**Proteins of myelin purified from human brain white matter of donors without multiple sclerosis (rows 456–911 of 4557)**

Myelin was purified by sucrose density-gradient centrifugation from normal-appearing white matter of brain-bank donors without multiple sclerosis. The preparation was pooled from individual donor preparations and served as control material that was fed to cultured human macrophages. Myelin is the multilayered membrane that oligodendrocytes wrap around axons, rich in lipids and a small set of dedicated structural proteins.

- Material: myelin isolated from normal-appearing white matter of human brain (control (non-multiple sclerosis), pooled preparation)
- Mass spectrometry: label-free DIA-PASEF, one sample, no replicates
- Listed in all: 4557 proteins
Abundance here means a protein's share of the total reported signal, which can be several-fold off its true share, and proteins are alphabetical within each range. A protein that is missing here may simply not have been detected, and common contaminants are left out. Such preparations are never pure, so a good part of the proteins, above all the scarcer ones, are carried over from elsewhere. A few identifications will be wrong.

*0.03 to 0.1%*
ABHD12 (Lysophosphatidylserine lipase ABHD12) [Q8N2K0]; ABHD16A (Phosphatidylserine lipase ABHD16A) [O95870]; ABR (Active breakpoint cluster region-related protein) [Q12979]; ACOT13 (Acyl-coenzyme A thioesterase 13) [Q9NPJ3]; ADCY8 (Adenylate cyclase type 8) [P40145]; ADD1 (Alpha-adducin) [P35611]; ALAD (Delta-aminolevulinic acid dehydratase) [P13716]; ALB (Albumin) [P02768]; ALCAM (CD166 antigen) [Q13740]; ALDH2 (Aldehyde dehydrogenase, mitochondrial) [P05091]; ANK2 (Ankyrin-2) [Q01484]; ANXA11 (Annexin A11) [P50995]; ANXA4 (Annexin A4) [P09525]; AP2A1 (AP-2 complex subunit alpha-1) [O95782]; AP2B1 (AP-2 complex subunit beta) [P63010]; ARF5 (ADP-ribosylation factor 5) [P84085]; ARFGEF3 (Brefeldin A-inhibited guanine nucleotide-exchange protein 3) [Q5TH69]; ARHGDIA (Rho GDP-dissociation inhibitor 1) [P52565]; ARMC9 (LisH domain-containing protein ARMC9) [Q7Z3E5]; ATL1 (Atlastin-1) [Q8WXF7]; ATP1A2 (Sodium/potassium-transporting ATPase subunit alpha-2) [P50993]; ATP6V1A (V-type proton ATPase catalytic subunit A) [P38606]; ATP6V1E1 (V-type proton ATPase subunit E 1) [P36543]; ATP6V1H (V-type proton ATPase subunit H) [Q9UI12]; C2CD4D (C2 calcium-dependent domain-containing protein 4D) [B7Z1M9]; C7orf25 (UPF0415 protein C7orf25) [Q9BPX7]; CALM1/CALM2/CALM3 (Calmodulin-1) [P0DP23]; CCT3 (T-complex protein 1 subunit gamma) [P49368]; CCT7 (T-complex protein 1 subunit eta) [Q99832].
CD82 (CD82 antigen) [P27701]; CDS2 (Phosphatidate cytidylyltransferase 2) [O95674]; CHP1 (Calcineurin B homologous protein 1) [Q99653]; CLU (Clusterin) [P10909]; CMPK1 (UMP-CMP kinase) [P30085]; CORO2B (Coronin-2B) [Q9UQ03]; COX5B (Cytochrome c oxidase subunit 5B, mitochondrial) [P10606]; CSE1L (Exportin-2) [P55060]; CYB5B (Cytochrome b5 type B) [O43169]; DCTN2 (Dynactin subunit 2) [Q13561]; DDAH2 (Putative hydrolase DDAH2) [O95865]; DHCR7 (7-dehydrocholesterol reductase) [Q9UBM7]; DNAJC13 (DnaJ homolog subfamily C member 13) [O75165]; DNAJC6 (Auxilin) [O75061]; DOCK3 (Dedicator of cytokinesis protein 3) [Q8IZD9]; DYNC1LI2 (Cytoplasmic dynein 1 light intermediate chain 2) [O43237]; DYNLRB1 (Dynein light chain roadblock-type 1) [Q9NP97]; EHD3 (EH domain-containing protein 3) [Q9NZN3]; EIF5A (Eukaryotic translation initiation factor 5A-1) [P63241]; FBXO2 (F-box only protein 2) [Q9UK22]; FKBP2 (Peptidyl-prolyl cis-trans isomerase FKBP2) [P26885]; FLOT1 (Flotillin-1) [O75955]; FNDC3A (Fibronectin type-III domain-containing protein 3A) [Q9Y2H6]; FOLH1 (Glutamate carboxypeptidase 2) [Q04609]; GANAB (Neutral alpha-glucosidase AB) [Q14697]; GDAP1 (Ganglioside-induced differentiation-associated protein 1) [Q8TB36]; GNAZ (Guanine nucleotide-binding protein G(z) subunit alpha) [P19086]; GNG12 (Guanine nucleotide-binding protein G(I)/G(S)/G(O) subunit gamma-12) [Q9UBI6]; GNG7 (Guanine nucleotide-binding protein G(I)/G(S)/G(O) subunit gamma-7) [O60262].
GPM6A (Neuronal membrane glycoprotein M6-a) [P51674]; GRHPR (Glyoxylate reductase/hydroxypyruvate reductase) [Q9UBQ7]; GSTM3 (Glutathione S-transferase Mu 3) [P21266]; GSTZ1 (Maleylacetoacetate isomerase) [O43708]; GUCD1 (Protein GUCD1) [Q96NT3]; HADHA (Trifunctional enzyme subunit alpha, mitochondrial) [P40939]; HADHB (Trifunctional enzyme subunit beta, mitochondrial) [P55084]; HEPACAM (Hepatic and glial cell adhesion molecule) [Q14CZ8]; HSPA1L (Heat shock 70 kDa protein 1-like) [P34931]; HSPA4 (Heat shock 70 kDa protein 4) [P34932]; HTATIP2 (Protein HTATIP2) [Q9BUP3]; HUWE1 (E3 ubiquitin-protein ligase HUWE1) [Q7Z6Z7]; IGKC (Immunoglobulin kappa constant) [P01834]; KIF2A (Kinesin-like protein KIF2A) [O00139]; LGALS1 (Galectin-1) [P09382]; LIPE (Hormone-sensitive lipase) [Q05469]; LMNA (Prelamin-A/C) [P02545]; LRRC47 (Leucine-rich repeat-containing protein 47) [Q8N1G4]; MAPRE3 (Microtubule-associated protein RP/EB family member 3) [Q9UPY8]; MBLAC2 (Acyl-coenzyme A thioesterase MBLAC2) [Q68D91]; MT-ATP6 (ATP synthase F(0) complex subunit a) [P00846]; MTCH2 (Mitochondrial carrier homolog 2) [Q9Y6C9]; NAPA (Alpha-soluble NSF attachment protein) [P54920]; NDRG2 (Protein NDRG2) [Q9UN36]; NDUFA3 (NADH dehydrogenase [ubiquinone] 1 alpha subcomplex subunit 3) [O95167]; NDUFA8 (NADH dehydrogenase [ubiquinone] 1 alpha subcomplex subunit 8) [P51970]; NDUFB5 (NADH dehydrogenase [ubiquinone] 1 beta subcomplex subunit 5, mitochondrial) [O43674]; NDUFS4 (NADH dehydrogenase [ubiquinone] iron-sulfur protein 4, mitochondrial) [O43181]; NEGR1 (Neuronal growth regulator 1) [Q7Z3B1].
NINJ2 (Ninjurin-2) [Q9NZG7]; NIPSNAP1 (Protein NipSnap homolog 1) [Q9BPW8]; NRBP1 (Nuclear receptor-binding protein) [Q9UHY1]; OGDH (2-oxoglutarate dehydrogenase complex component E1) [Q02218]; OPCML (Opioid-binding protein/cell adhesion molecule) [Q14982]; OSTF1 (Osteoclast-stimulating factor 1) [Q92882]; P4HB (Protein disulfide-isomerase) [P07237]; PAFAH1B1 (Platelet-activating factor acetylhydrolase IB subunit beta) [P43034]; PCMT1 (Protein-L-isoaspartate(D-aspartate) O-methyltransferase) [P22061]; PDCD6 (Programmed cell death protein 6) [O75340]; PDHA1 (Pyruvate dehydrogenase E1 component subunit alpha, somatic form, mitochondrial) [P08559]; PDXK (Pyridoxal kinase) [O00764]; PFN2 (Profilin-2) [P35080]; PGRMC2 (Membrane-associated progesterone receptor component 2) [O15173]; PHLDA3 (Pleckstrin homology-like domain family A member 3) [Q9Y5J5]; PHLPP1 (PH domain leucine-rich repeat-containing protein phosphatase 1) [O60346]; PIP4K2C (Phosphatidylinositol 5-phosphate 4-kinase type-2 gamma) [Q8TBX8]; PLAA (Phospholipase A-2-activating protein) [Q9Y263]; PLCL2 (Inactive phospholipase C-like protein 2) [Q9UPR0]; PLEC (Plectin) [Q15149]; PLXNC1 (Plexin-C1) [O60486]; PON2 (Serum paraoxonase/arylesterase 2) [Q15165]; PPIB (Peptidyl-prolyl cis-trans isomerase B) [P23284]; PPP6R2 (Serine/threonine-protein phosphatase 6 regulatory subunit 2) [O75170]; PRAF2 (PRA1 family protein 2) [O60831]; PRDX4 (Peroxiredoxin-4) [Q13162]; PRDX5 (Peroxiredoxin-5, mitochondrial) [P30044]; PRKAG1 (5'-AMP-activated protein kinase subunit gamma-1) [P54619]; PRKCG (Protein kinase C gamma type) [P05129].
PTGES3 (Prostaglandin E synthase 3) [Q15185]; RAB35 (Ras-related protein Rab-35) [Q15286]; RAB5C (Ras-related protein Rab-5C) [P51148]; RAP1GDS1 (Rap1 GTPase-GDP dissociation stimulator 1) [P52306]; RPL31 (Large ribosomal subunit protein eL31) [P62899]; RPS16 (Small ribosomal subunit protein uS9) [P62249]; RPS27 (Small ribosomal subunit protein eS27) [P42677]; RPS6KA1 (Ribosomal protein S6 kinase alpha-1) [Q15418]; RPSA (Small ribosomal subunit protein uS2) [P08865]; RTKN (Rhotekin) [Q9BST9]; SACM1L (Phosphatidylinositol-3-phosphatase SAC1) [Q9NTJ5]; SACS (Sacsin) [Q9NZJ4]; SAR1B (Small COPII coat GTPase SAR1B) [Q9Y6B6]; SCARB2 (Lysosome membrane protein 2) [Q14108]; SCRN1 (Secernin-1) [Q12765]; SDHA (Succinate dehydrogenase [ubiquinone] flavoprotein subunit, mitochondrial) [P31040]; SEPTIN10 (Septin-10) [Q9P0V9]; SFXN1 (Sideroflexin-1) [Q9H9B4]; SHTN1 (Shootin-1) [A0MZ66]; SORT1 (Sortilin) [Q99523]; STAM2 (Signal transducing adapter molecule 2) [O75886]; STX4 (Syntaxin-4) [Q12846]; STXBP6 (Syntaxin-binding protein 6) [Q8NFX7]; TBCB (Tubulin-folding cofactor B) [Q99426]; TF (Serotransferrin) [P02787]; TJP2 (Tight junction protein 2) [Q9UDY2]; TMSB4X (Thymosin beta-4) [P62328]; TOLLIP (Toll-interacting protein) [Q9H0E2]; TPM4 (Tropomyosin alpha-4 chain) [P67936].
TPPP3 (Tubulin polymerization-promoting protein family member 3) [Q9BW30]; TTYH2 (Protein tweety homolog 2) [Q9BSA4]; UBXN6 (UBX domain-containing protein 6) [Q9BZV1]; VCP (Transitional endoplasmic reticulum ATPase) [P55072]; VPS18 (Vacuolar protein sorting-associated protein 18 homolog) [Q9P253]; VPS35 (Vacuolar protein sorting-associated protein 35) [Q96QK1]; VPS4B (Vacuolar protein sorting-associated protein 4B) [O75351]; WDR1 (WD repeat-containing protein 1) [O75083].

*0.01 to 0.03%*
AAGAB (Alpha- and gamma-adaptin-binding protein p34) [Q6PD74]; AAK1 (AP2-associated protein kinase 1) [Q2M2I8]; ABCF3 (ATP-binding cassette sub-family F member 3) [Q9NUQ8]; ACAD9 (Complex I assembly factor ACAD9, mitochondrial) [Q9H845]; ACADVL (Very long-chain specific acyl-CoA dehydrogenase, mitochondrial) [P49748]; ACAT1 (Acetyl-CoA acetyltransferase, mitochondrial) [P24752]; ACLY (ATP-citrate synthase) [P53396]; ACTR3 (Actin-related protein 3) [P61158]; ADAP1 (Arf-GAP with dual PH domain-containing protein 1) [O75689]; AFG3L2 (Mitochondrial inner membrane m-AAA protease component AFG3L2) [Q9Y4W6]; AGK (Acylglycerol kinase, mitochondrial) [Q53H12]; AGPAT4 (1-acyl-sn-glycerol-3-phosphate acyltransferase delta) [Q9NRZ5]; AHCYL1 (S-adenosylhomocysteine hydrolase-like protein 1) [O43865]; AK5 (Adenylate kinase isoenzyme 5) [Q9Y6K8]; AKR1A1 (Aldo-keto reductase family 1 member A1) [P14550]; AKR1B1 (Aldo-keto reductase family 1 member B1) [P15121]; ALDH3B1 (Aldehyde dehydrogenase family 3 member B1) [P43353]; ALDH5A1 (Succinate-semialdehyde dehydrogenase, mitochondrial) [P51649]; ANKFY1 (Rabankyrin-5) [Q9P2R3]; ANO10 (Anoctamin-10) [Q9NW15]; ANXA1 (Annexin A1) [P04083]; ANXA2 (Annexin A2) [P07355]; ANXA7 (Annexin A7) [P20073]; AP2A2 (AP-2 complex subunit alpha-2) [O94973]; AP3B1 (AP-3 complex subunit beta-1) [O00203]; AP3D1 (AP-3 complex subunit delta-1) [O14617]; APP (Amyloid-beta precursor protein) [P05067].
ARHGAP1 (Rho GTPase-activating protein 1) [Q07960]; ARHGEF2 (Rho guanine nucleotide exchange factor 2) [Q92974]; ARL1 (ADP-ribosylation factor-like protein 1) [P40616]; ARL3 (ADP-ribosylation factor-like protein 3) [P36405]; ARL4C (ADP-ribosylation factor-like protein 4C) [P56559]; ARPC4 (Actin-related protein 2/3 complex subunit 4) [P59998]; ASAH1 (Acid ceramidase) [Q13510]; ATP1B2 (Sodium/potassium-transporting ATPase subunit beta-2) [P14415]; ATP2B1 (Plasma membrane calcium-transporting ATPase 1) [P20020]; ATP5ME (ATP synthase F(0) complex subunit e, mitochondrial) [P56385]; ATP5MJ (ATP synthase F(0) complex subunit j, mitochondrial) [P56378]; ATP5PF (ATP synthase peripheral stalk subunit F6, mitochondrial) [P18859]; ATP6V0A1 (V-type proton ATPase 116 kDa subunit a 1) [Q93050]; ATP6V1C1 (V-type proton ATPase subunit C 1) [P21283]; ATP9A (Probable phospholipid-transporting ATPase IIA) [O75110]; BCAP31 (B-cell receptor-associated protein 31) [P51572]; BLMH (Bleomycin hydrolase) [Q13867]; BLTP1 (Bridge-like lipid transfer protein family member 1) [Q2LD37]; BRI3BP (BRI3-binding protein) [Q8WY22]; CA14 (Carbonic anhydrase 14) [Q9ULX7]; CAB39 (Calcium-binding protein 39) [Q9Y376]; CACNA2D1 (Voltage-dependent calcium channel subunit alpha-2/delta-1) [P54289]; CAMK1D (Calcium/calmodulin-dependent protein kinase type 1D) [Q8IU85]; CAMK2D (Calcium/calmodulin-dependent protein kinase type II subunit delta) [Q13557]; CAND1 (Cullin-associated NEDD8-dissociated protein 1) [Q86VP6]; CAP2 (Adenylyl cyclase-associated protein 2) [P40123]; CAPN1 (Calpain-1 catalytic subunit) [P07384].
CAV1 (Caveolin-1) [Q03135]; CCT2 (T-complex protein 1 subunit beta) [P78371]; CCT4 (T-complex protein 1 subunit delta) [P50991]; CCT8 (T-complex protein 1 subunit theta) [P50990]; CD200 (OX-2 membrane glycoprotein) [P41217]; CD59 (CD59 glycoprotein) [P13987]; CDK5 (Cyclin-dependent kinase 5) [Q00535]; CEPT1 (Choline/ethanolaminephosphotransferase 1) [Q9Y6K0]; CERS2 (Ceramide synthase 2) [Q96G23]; CHMP1B (Charged multivesicular body protein 1b) [Q7LBR1]; CHMP4B (Charged multivesicular body protein 4b) [Q9H444]; CLIP2 (CAP-Gly domain-containing linker protein 2) [Q9UDT6]; CNNM3 (Metal transporter CNNM3) [Q8NE01]; CNTNAP2 (Contactin-associated protein-like 2) [Q9UHC6]; COX6B1 (Cytochrome c oxidase subunit 6B1) [P14854]; COX7A1 (Cytochrome c oxidase subunit 7A1, mitochondrial) [P24310]; CRAT (Carnitine O-acetyltransferase) [P43155]; CRK (Adapter molecule crk) [P46108]; CRMP1 (Dihydropyrimidinase-related protein 1) [Q14194]; CRYL1 (Lambda-crystallin homolog) [Q9Y2S2]; CRYM (Ketimine reductase mu-crystallin) [Q14894]; CSNK2A1 (Casein kinase II subunit alpha) [P68400]; CTNNA3 (Catenin alpha-3) [Q9UI47]; CTNNB1 (Catenin beta-1) [P35222]; CYFIP2 (Cytoplasmic FMR1-interacting protein 2) [Q96F07]; CYRIB (CYFIP-related Rac1 interactor B) [Q9NUQ9]; DBI (Acyl-CoA-binding protein) [P07108].
DCTN1 (Dynactin subunit 1) [Q14203]; DENND10 (DENN domain-containing protein 10) [Q8TCE6]; DLG4 (Disks large homolog 4) [P78352]; DMAC2L (ATP synthase subunit s, mitochondrial) [Q99766]; DNAJA1 (DnaJ homolog subfamily A member 1) [P31689]; DNAJA2 (DnaJ homolog subfamily A member 2) [O60884]; DNAJB1 (DnaJ homolog subfamily B member 1) [P25685]; DNAJB2 (DnaJ homolog subfamily B member 2) [P25686]; DNAJB6 (DnaJ homolog subfamily B member 6) [O75190]; DOCK1 (Dedicator of cytokinesis protein 1) [Q14185]; DOCK5 (Dedicator of cytokinesis protein 5) [Q9H7D0]; DPP6 (A-type potassium channel modulatory protein DPP6) [P42658]; DYNC1LI1 (Cytoplasmic dynein 1 light intermediate chain 1) [Q9Y6G9]; EDIL3 (EGF-like repeat and discoidin I-like domain-containing protein 3) [O43854]; EHD1 (EH domain-containing protein 1) [Q9H4M9]; EIF2B1 (Translation initiation factor eIF2B subunit alpha) [Q14232]; EIF4A1 (Eukaryotic initiation factor 4A-I) [P60842]; ELOB (Elongin-B) [Q15370]; ENPP4 (Bis(5'-adenosyl)-triphosphatase ENPP4) [Q9Y6X5]; ERMN (Ermin) [Q8TAM6]; ESYT1 (Extended synaptotagmin-1) [Q9BSJ8]; ETFB (Electron transfer flavoprotein subunit beta) [P38117]; ETFDH (Electron transfer flavoprotein-ubiquinone oxidoreductase, mitochondrial) [Q16134]; EXOC2 (Exocyst complex component 2) [Q96KP1]; FAAH (Fatty-acid amide hydrolase 1) [O00519]; FAIM2 (Protein lifeguard 2) [Q9BWQ8]; FAM120B (Constitutive coactivator of peroxisome proliferator-activated receptor gamma) [Q96EK7].
FH (Fumarate hydratase, mitochondrial) [P07954]; FLNC (Filamin-C) [Q14315]; FN3K (Fructosamine-3-kinase) [Q9H479]; FXYD6 (FXYD domain-containing ion transport regulator 6) [Q9H0Q3]; GALK1 (Galactokinase) [P51570]; GAP43 (Neuromodulin) [P17677]; GLO1 (Lactoylglutathione lyase) [Q04760]; GLUL (Glutamine synthetase) [P15104]; GNAI1 (Guanine nucleotide-binding protein G(i) subunit alpha-1) [P63096]; GPD2 (Glycerol-3-phosphate dehydrogenase, mitochondrial) [P43304]; GPX4 (Phospholipid hydroperoxide glutathione peroxidase GPX4) [P36969]; GUF1 (Translation factor GUF1, mitochondrial) [Q8N442]; HACD2 (Very-long-chain (3R)-3-hydroxyacyl-CoA dehydratase 2) [Q6Y1H2]; HAPLN2 (Hyaluronan and proteoglycan link protein 2) [Q9GZV7]; HSD17B10 (3-hydroxyacyl-CoA dehydrogenase type-2) [Q99714]; HSD17B4 (Peroxisomal multifunctional enzyme type 2) [P51659]; HSPA4L (Heat shock 70 kDa protein 4L) [O95757]; HSPH1 (Heat shock protein 105 kDa) [Q92598]; HTT (Huntingtin) [P42858]; HYOU1 (Hypoxia up-regulated protein 1) [Q9Y4L1]; IDH3B (Isocitrate dehydrogenase [NAD] subunit beta, mitochondrial) [O43837]; IGHG1 (Immunoglobulin heavy constant gamma 1) [P01857]; ILVBL (2-hydroxyacyl-CoA lyase 2) [A1L0T0]; INPP5A (Inositol polyphosphate-5-phosphatase A) [Q14642]; IPO13 (Importin-13) [O94829]; ITGB1 (Integrin beta-1) [P05556]; KCNA1 (Potassium voltage-gated channel subfamily A member 1) [Q09470].
KCNAB1 (Voltage-gated potassium channel subunit beta-1) [Q14722]; KIF21A (Kinesin-like protein KIF21A) [Q7Z4S6]; KIF5A (Kinesin heavy chain isoform 5A) [Q12840]; KIF5B (Kinesin-1 heavy chain) [P33176]; KLC2 (Kinesin light chain 2) [Q9H0B6]; KPNB1 (Importin subunit beta-1) [Q14974]; KRT8 (Keratin, type II cytoskeletal 8) [P05787]; LAMP1 (Lysosome-associated membrane glycoprotein 1) [P11279]; LANCL2 (LanC-like protein 2) [Q9NS86]; LARS1 (Leucine--tRNA ligase, cytoplasmic) [Q9P2J5]; LGI1 (Leucine-rich glioma-inactivated protein 1) [O95970]; LONP1 (Lon protease homolog, mitochondrial) [P36776]; LRRC57 (Leucine-rich repeat-containing protein 57) [Q8N9N7]; LYNX1 (Ly-6/neurotoxin-like protein 1) [P0DP58]; MAOA (Amine oxidase [flavin-containing] A) [P21397]; MAP1A (Microtubule-associated protein 1A) [P78559]; MAP2K2 (Dual specificity mitogen-activated protein kinase kinase 2) [P36507]; MAPK1 (Mitogen-activated protein kinase 1) [P28482]; MAPK3 (Mitogen-activated protein kinase 3) [P27361]; MARCKS (Myristoylated alanine-rich C-kinase substrate) [P29966]; MARS1 (Methionine--tRNA ligase, cytoplasmic) [P56192]; ME3 (NADP-dependent malic enzyme, mitochondrial) [Q16798]; MICOS13 (MICOS complex subunit MIC13) [Q5XKP0]; MLC1 (Membrane protein MLC1) [Q15049]; MOSPD2 (Motile sperm domain-containing protein 2) [Q8NHP6]; MPI (Mannose-6-phosphate isomerase) [P34949]; MPP1 (55 kDa erythrocyte membrane protein) [Q00013].
MPP2 (MAGUK p55 subfamily member 2) [Q14168]; MRAS (Ras-related protein M-Ras) [O14807]; MTMR2 (Phosphatidylinositol-3,5-bisphosphate 3-phosphatase MTMR2) [Q13614]; MVB12B (Multivesicular body subunit 12B) [Q9H7P6]; MVK (Mevalonate kinase) [Q03426]; MYH10 (Myosin-10) [P35580]; MYH9 (Myosin-9) [P35579]; MYO18A (Unconventional myosin-XVIIIa) [Q92614]; MYO6 (Unconventional myosin-VI) [Q9UM54]; NAPEPLD (N-acyl-phosphatidylethanolamine-hydrolyzing phospholipase D) [Q6IQ20]; NCDN (Neurochondrin) [Q9UBB6]; NCEH1 (Neutral cholesterol ester hydrolase 1) [Q6PIU2]; NDUFA6 (NADH dehydrogenase [ubiquinone] 1 alpha subcomplex subunit 6) [P56556]; NDUFA7 (NADH dehydrogenase [ubiquinone] 1 alpha subcomplex subunit 7) [O95182]; NDUFB1 (NADH dehydrogenase [ubiquinone] 1 beta subcomplex subunit 1) [O75438]; NDUFB8 (NADH dehydrogenase [ubiquinone] 1 beta subcomplex subunit 8, mitochondrial) [O95169]; NDUFS5 (NADH dehydrogenase [ubiquinone] iron-sulfur protein 5) [O43920]; NDUFS8 (NADH dehydrogenase [ubiquinone] iron-sulfur protein 8, mitochondrial) [O00217]; NECAB1 (N-terminal EF-hand calcium-binding protein 1) [Q8N987]; NGLY1 (Peptide-N(4)-(N-acetyl-beta-glucosaminyl)asparagine amidase) [Q96IV0]; NPC1 (NPC intracellular cholesterol transporter 1) [O15118]; NPEPPS (Puromycin-sensitive aminopeptidase) [P55786]; NUDT16L1 (Tudor-interacting repair regulator protein) [Q9BRJ7]; OGDHL (2-oxoglutarate dehydrogenase-like, mitochondrial) [Q9ULD0]; OPA1 (Dynamin-like GTPase OPA1, mitochondrial) [O60313]; OSBPL2 (Oxysterol-binding protein-related protein 2) [Q9H1P3]; OTUB1 (Ubiquitin thioesterase OTUB1) [Q96FW1].
OXCT1 (Succinyl-CoA:3-ketoacid coenzyme A transferase 1, mitochondrial) [P55809]; OXSR1 (Serine/threonine-protein kinase OSR1) [O95747]; PACSIN1 (Protein kinase C and casein kinase substrate in neurons protein 1) [Q9BY11]; PALM (Paralemmin-1) [O75781]; PC (Pyruvate carboxylase, mitochondrial) [P11498]; PCBP1 (Poly(rC)-binding protein 1) [Q15365]; PDCD6IP (Programmed cell death 6-interacting protein) [Q8WUM4]; PDE1C (Dual specificity calcium/calmodulin-dependent 3',5'-cyclic nucleotide phosphodiesterase 1C) [Q14123]; PEPD (Xaa-Pro dipeptidase) [P12955]; PHACTR1 (Phosphatase and actin regulator 1) [Q9C0D0]; PICK1 (PRKCA-binding protein) [Q9NRD5]; PIGS (GPI-anchor transamidase component PIGS) [Q96S52]; PLS3 (Plastin-3) [P13797]; PPP1R7 (Protein phosphatase 1 regulatory subunit 7) [Q15435]; PPP2R2A (Serine/threonine-protein phosphatase 2A 55 kDa regulatory subunit B alpha isoform) [P63151]; PPP2R5D (Serine/threonine-protein phosphatase 2A 56 kDa regulatory subunit delta isoform) [Q14738]; PPP3CA (Protein phosphatase 3 catalytic subunit alpha) [Q08209]; PRKACB (cAMP-dependent protein kinase catalytic subunit beta) [P22694]; PRKCA (Protein kinase C alpha type) [P17252]; PRKCE (Protein kinase C epsilon type) [Q02156]; PSAT1 (Phosphoserine aminotransferase) [Q9Y617]; PSMB1 (Proteasome subunit beta type-1) [P20618]; PSMC1 (26S proteasome regulatory subunit 4) [P62191]; PSMC2 (26S proteasome regulatory subunit 7) [P35998]; PSMC3 (26S proteasome regulatory subunit 6A) [P17980]; PSMD11 (26S proteasome non-ATPase regulatory subunit 11) [O00231]; PSMD12 (26S proteasome non-ATPase regulatory subunit 12) [O00232].
PSMD6 (26S proteasome non-ATPase regulatory subunit 6) [Q15008]; PTGR2 (Prostaglandin reductase 2) [Q8N8N7]; PTK2B (Protein-tyrosine kinase 2-beta) [Q14289]; PXK (PX domain-containing protein kinase-like protein) [Q7Z7A4]; RAB18 (Ras-related protein Rab-18) [Q9NP72]; RAB2B (Ras-related protein Rab-2B) [Q8WUD1]; RAB33B (Ras-related protein Rab-33B) [Q9H082]; RAB8A (Ras-related protein Rab-8A) [P61006]; RAB8B (Ras-related protein Rab-8B) [Q92930]; RAP2A (Ras-related protein Rap-2a) [P10114]; RASGRP2 (RAS guanyl-releasing protein 2) [Q7LDG7]; RCN2 (Reticulocalbin-2) [Q14257]; RFTN2 (Raftlin-2) [Q52LD8]; RHEB (GTP-binding protein Rheb) [Q15382]; RIGI (Antiviral innate immune response receptor RIG-I) [O95786]; RNH1 (Ribonuclease inhibitor) [P13489]; RPL11 (Large ribosomal subunit protein uL5) [P62913]; RPL8 (Large ribosomal subunit protein uL2) [P62917]; RPN1 (Dolichyl-diphosphooligosaccharide--protein glycosyltransferase subunit 1) [P04843]; RPN2 (Dolichyl-diphosphooligosaccharide--protein glycosyltransferase subunit 2) [P04844]; RPS11 (Small ribosomal subunit protein uS17) [P62280]; RPS9 (Small ribosomal subunit protein uS4) [P46781]; RRBP1 (Ribosome-binding protein 1) [Q9P2E9]; RYR2 (Ryanodine receptor 2) [Q92736]; S100A11 (Protein S100-A11) [P31949]; S100A4 (Protein S100-A4) [P26447]; SAMM50 (Sorting and assembly machinery component 50 homolog) [Q9Y512].
SAR1A (Small COPII coat GTPase SAR1A) [Q9NR31]; SCAMP5 (Secretory carrier-associated membrane protein 5) [Q8TAC9]; SCCPDH (Saccharopine dehydrogenase-like oxidoreductase) [Q8NBX0]; SEC22B (Vesicle-trafficking protein SEC22b) [O75396]; SEC62 (Translocation protein SEC62) [Q99442]; SEPTIN5 (Septin-5) [Q99719]; SERPINB6 (Serpin B6) [P35237]; SH3BGRL (Adapter SH3BGRL) [O75368]; SH3BGRL2 (SH3 domain-binding glutamic acid-rich-like protein 2) [Q9UJC5]; SIK3 (Serine/threonine-protein kinase SIK3) [Q9Y2K2]; SLC1A2 (Excitatory amino acid transporter 2) [P43004]; SLC1A3 (Excitatory amino acid transporter 1) [P43003]; SLC2A1 (Solute carrier family 2, facilitated glucose transporter member 1) [P11166]; SLC44A2 (Choline transporter-like protein 2) [Q8IWA5]; SLC6A1 (Sodium- and chloride-dependent GABA transporter 1) [P30531]; SLC7A5 (Large neutral amino acids transporter small subunit 1) [Q01650]; SNAP23 (Synaptosomal-associated protein 23) [O00161]; SNCA (Alpha-synuclein) [P37840]; SNX3 (Sorting nexin-3) [O60493]; SNX4 (Sorting nexin-4) [O95219]; SNX8 (Sorting nexin-8) [Q9Y5X2]; SRCIN1 (SRC kinase signaling inhibitor 1) [Q9C0H9]; SSBP1 (Single-stranded DNA-binding protein, mitochondrial) [Q04837]; STAM (Signal transducing adapter molecule 1) [Q92783]; STAT1 (Signal transducer and activator of transcription 1-alpha/beta) [P42224]; STAT5B (Signal transducer and activator of transcription 5B) [P51692]; STXBP3 (Syntaxin-binding protein 3) [O00186].
STXBP5 (Syntaxin-binding protein 5) [Q5T5C0]; SYNE1 (Nesprin-1) [Q8NF91]; SYNJ2 (Synaptojanin-2) [O15056]; SYP (Synaptophysin) [P08247]; SYT1 (Synaptotagmin-1) [P21579]; SYT11 (Synaptotagmin-11) [Q9BT88]; TALDO1 (Transaldolase) [P37837]; TBC1D17 (TBC1 domain family member 17) [Q9HA65]; TCP1 (T-complex protein 1 subunit alpha) [P17987]; TMEM222 (Transmembrane protein 222) [Q9H0R3]; TMEM30A (Cell cycle control protein 50A) [Q9NV96]; TMOD2 (Tropomodulin-2) [Q9NZR1]; TMX3 (Protein disulfide-isomerase TMX3) [Q96JJ7]; TRAPPC10 (Trafficking protein particle complex subunit 10) [P48553]; TSG101 (Tumor susceptibility gene 101 protein) [Q99816]; TSN (Translin) [Q15631]; TSPAN15 (Tetraspanin-15) [O95858]; TXN (Thioredoxin) [P10599]; TXNDC5 (Thioredoxin domain-containing protein 5) [Q8NBS9]; UBA6 (Ubiquitin-like modifier-activating enzyme 6) [A0AVT1]; UBL3 (Ubiquitin-like protein 3) [O95164]; UBXN1 (UBX domain-containing protein 1) [Q04323]; UGGT1 (UDP-glucose:glycoprotein glucosyltransferase 1) [Q9NYU2]; UQCRB (Cytochrome b-c1 complex subunit 7) [P14927]; UQCRQ (Cytochrome b-c1 complex subunit 8) [O14949]; USP14 (Ubiquitin carboxyl-terminal hydrolase 14) [P54578]; USP5 (Ubiquitin carboxyl-terminal hydrolase 5) [P45974].
VAMP1 (Vesicle-associated membrane protein 1) [P23763]; VPS13C (Intermembrane lipid transfer protein VPS13C) [Q709C8]; VXN (Vexin) [Q8TAG6]; WDR48 (WD repeat-containing protein 48) [Q8TAF3]; YARS1 (Tyrosine--tRNA ligase, cytoplasmic) [P54577]; YWHAH (14-3-3 protein eta) [Q04917].